== inositol-3-phosphate synthase (TCDM_08270) in Trypanosoma cruzi ==

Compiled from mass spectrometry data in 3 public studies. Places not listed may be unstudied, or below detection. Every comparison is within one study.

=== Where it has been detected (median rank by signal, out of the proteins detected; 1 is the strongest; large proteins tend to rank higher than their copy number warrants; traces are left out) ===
cultured cells  rank 480 of 3200 (3 studies, 170 to 510)
cultured cells  rank 470 of 1900 (1 study)

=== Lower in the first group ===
metacyclic trypomastigotes vs epimastigotes, in Trypanosoma cruzi Sylvio X10 metacyclic trypomastigotes purified from culture vs Trypanosoma cruzi Sylvio X10 epimastigotes from axenic culture: 4.5x (n=4)
amastigotes vs epimastigotes, in Trypanosoma cruzi Sylvio X10 amastigotes purified from infected H9-C2 cardiomyocyte cultures vs Trypanosoma cruzi Sylvio X10 epimastigotes from axenic culture: 25x (n=4)
cell-derived trypomastigotes vs epimastigotes, in Trypanosoma cruzi Sylvio X10 cell culture-derived trypomastigotes from infected H9-C2 cardiomyocyte cultures vs Trypanosoma cruzi Sylvio X10 epimastigotes from axenic culture: 1.9x (n=4)